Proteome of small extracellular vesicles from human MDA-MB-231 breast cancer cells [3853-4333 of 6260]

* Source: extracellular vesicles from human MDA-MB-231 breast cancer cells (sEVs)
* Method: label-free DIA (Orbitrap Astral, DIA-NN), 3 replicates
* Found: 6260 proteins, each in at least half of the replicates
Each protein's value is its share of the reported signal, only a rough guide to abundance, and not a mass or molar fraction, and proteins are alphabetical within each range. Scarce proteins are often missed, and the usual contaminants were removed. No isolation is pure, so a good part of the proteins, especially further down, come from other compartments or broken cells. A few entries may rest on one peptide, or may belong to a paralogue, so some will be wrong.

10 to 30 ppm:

* AAAS
* AAR2
* ABCC10
* ABCG2
* ABHD12
* ABHD13
* ABHD14A
* ABHD16A
* ABHD4
* ACHE
* ACSS3
* ADAM19
* ADGRF1
* ADI1
* ADPRS
* AHCYL2
* AHR
* AIFM1
* AKAP10
* AKR1A1
* AKT3
* AMY1B
* ANAPC16
* ANGPTL3
* ANGPTL4
* ANO10
* AP1S1
* AP5B1
* APAF1
* ARFGEF1
* ARG1
* ARHGAP10
* ARHGAP5
* ARHGEF17
* ARHGEF18
* ARL15
* ARMC1
* ARMC10
* ARMH3
* ASAH1
* ASB6
* ASL
* ATG4B
* ATP6V1D
* ATP6V1F
* ATP8A1
* ATXN2
* B4GALT5
* BCAS2
* BCL10
* BIN3
* BLTP1
* BMPER
* BPNT1
* BRAT1
* BTN3A1
* C2CD2L
* C2CD5
* CADM4
* CARMIL1
* CASP6
* CAT
* CAVIN2
* CCDC124
* CCDC43
* CCDC9
* CCNB2
* CCS
* CD2BP2
* CD36
* CDC34
* CDC40
* CDC42EP2
* CDC6
* CDK5RAP3
* CELF1
* CENPE
* CHD1
* CHEK1
* CHST15
* CLDN4
* CLN5
* CLTCL1
* CNNM2
* CNOT6L
* CNOT7
* COG8
* COL3A1
* COMMD4
* COMMD8
* COMT
* COX15
* CPS1
* CPSF4
* CRK
* CRNKL1
* CSNK1D
* CTNS
* CUX1
* CXorf38
* CYB5R1
* CYP20A1
* DAB2IP
* DCPS
* DCTPP1
* DDX24
* DDX56
* DERL2
* DGCR2
* DHRS7
* DHX38
* DIPK2A
* DNAJA3
* DNM1
* DOCK2
* DPF2
* DPYD
* DUT
* DYNC2H1
* ECH1
* ECT2
* EED
* EEF1A2
* EFNB1
* EI24
* EIF1AY
* ELP4
* ELP5
* ELP6
* EMD
* EPB41L5
* ERC1
* EXOC6
* EXOSC7
* EXOSC8
* F9
* FAF2
* FAM171A2
* FAR1
* FARP2
* FCHO2
* FHL1
* FHL3
* FMR1
* FPR1
* FRAS1
* FUNDC2
* FZD1
* G3BP2
* GALK2
* GALNT6
* GATAD2A
* GCDH
* GCFC2
* GGCT
* GJA1
* GLIPR1
* GLRX
* GNL2
* GNL3L
* GOLGA2
* GOLGA4
* GOLGB1
* GOLM2
* GOSR2
* GPAT3
* GPR89A
* GPSM1
* GRPEL1
* GRSF1
* GUSB
* H2AX
* HAGH
* HAL
* HAT1
* HDGFL3
* HEBP2
* HERC5
* HIBADH
* HLA-DMA
* HLA-DMB
* HMOX1
* IDH3G
* IER3IP1
* IFT25
* IFT52
* IGFALS
* IK
* IKBIP
* IRF3
* ISOC1
* ISOC2
* ISY1
* ITPK1
* ITPR3
* IVNS1ABP
* JAGN1
* KBTBD2
* KCTD10
* KIF1B
* KPNA1
* LAMA3
* LCP1
* LEMD2
* LIPH
* LMAN2L
* LNX2
* LPCAT1
* LSM8
* LTN1
* LUC7L
* MAGT1
* MAN2A2
* MAN2B1
* MAPK8
* MAPKAP1
* MARCHF6
* MARCHF7
* MCOLN2
* MDC1
* MDFIC
* MDP1
* ME1
* MED6
* METAP2
* METTL17
* Mgu
* MICALL1
* MIEN1
* MILR1
* MIPEP
* MLKL
* MMS22L
* MMUT
* MON1A
* MRI1
* MRPL12
* MRPL13
* MRPL38
* MRPL46
* MRPS26
* MRPS27
* MSH3
* MST1R
* MTA1
* MTFMT
* MTHFS
* MTMR3
* MTMR6
* MTMR9
* MYD88
* MYH1
* MYORG
* NARS2
* NCAM2
* NCLN
* NCOA4
* NDST2
* NDUFS2
* NDUFS3
* NEURL4
* NHLRC3
* NIP7
* NIPSNAP2
* NMRAL1
* NOA1
* NOC2L
* NOL6
* NOMO2
* NT5DC2
* NT5DC3
* NUDT16L1
* NUP62
* OBSL1
* OIT3
* ORC5
* ORMDL3
* OS9
* OTUD7B
* P2RY2
* PAAF1
* PANK2
* PANK3
* PARG
* PAWR
* PCDHB13
* PCNX3
* PDE10A
* PDGFRL
* PDLIM4
* PDP1
* PHKA2
* PHLDB2
* PIN4
* PIP4K2B
* PLPP1
* PLPP4
* POFUT2
* POLD3
* POLDIP2
* POP4
* PPP1R2
* PPP1R8
* PPP2R5A
* PPP2R5B
* PPP3CC
* PROCR
* PROSER2
* PRPSAP1
* PSD3
* PSEN2
* PSMB4
* PTGR2
* PTPRB
* PUM2
* PUS1
* PWP1
* PYGM
* RAB11FIP1
* RAB31
* RAD21
* RAF1
* RALGAPA1
* RALGAPB
* RAP2C
* RAVER1
* RBBP5
* RBM22
* RBM5
* RBMS1
* RBX1
* RECK
* RELB
* RFK
* RHAG
* RHPN2
* RIMOC1
* RIOK2
* RMDN1
* RNASEH2A
* RNF214
* RNF31
* RPA3
* RPL36A
* RPL37A
* RPS21
* RPS7
* RTL8C
* RTN1
* RUBCN
* S100A9
* SAA1
* SAC3D1
* SAP30BP
* SAR1B
* SART1
* SDF4
* SEMA3B
* SEMA6B
* SGK3
* SGPL1
* SH3PXD2A
* SH3TC2
* SIN3A
* SIRT5
* SIRT6
* SLC18A3
* SLC22A5
* SLC25A44
* SLC26A6
* SLC35A1
* SLC35A4
* SLC35E1
* SLC35F3
* SLC8B1
* SMARCAD1
* SMG9
* SMPD1
* SMPDL3B
* SNAPIN
* SNRPB2
* SNW1
* SNX15
* SON
* SOS1
* SPECC1
* SPP1
* SPPL3
* SPTLC2
* SPTLC3
* SRBD1
* SRCAP
* SRGAP1
* SRP19
* SRP9
* SRPK2
* SRPX2
* SRSF4
* ST7
* STAMBPL1
* STAP2
* STAT6
* STRN4
* SUCLG1
* SULT1E1
* SVIL
* TATDN1
* TBC1D10A
* TBCEL
* TBL1XR1
* TCTN2
* TDRD7
* TECR
* TEP1
* TEX2
* TFCP2
* TGFB1I1
* TGFBR3
* THOC1
* THOC3
* THUMPD1
* THYN1
* TIMM44
* TIMM9
* TJAP1
* TLE3
* TMEM128
* TMEM138
* TMEM218
* TMEM268
* TMX3
* TNFRSF1B
* TNFSF10
* TPCN1
* TPCN2
* TPMT
* TRA2B
* TRAF1
* TRAPPC5
* TRAPPC9
* TRIM21
* TRIM3
* TRMT6
* TSC1
* TSC22D2
* TSFM
* TSR3
* TTI2
* TUBGCP5
* UACA
* UBA5
* UBB
* UBE2R2
* UBL4A
* UBR1
* UCHL3
* UNC93B1
* UTP20
* UTP6
* VIPAS39
* VIPR1
* VIRMA
* VKORC1L1
* VOPP1
* WBP11
* WDR13
* WDR20
* WDR37
* WDR45
* WDR45B
* WDR55
* WDR62
* WDR73
* XAGE1A
* XYLT2
* YTHDC1
* ZC3H15
* ZFYVE1
* ZFYVE21
* ZMYM1
* ZYG11B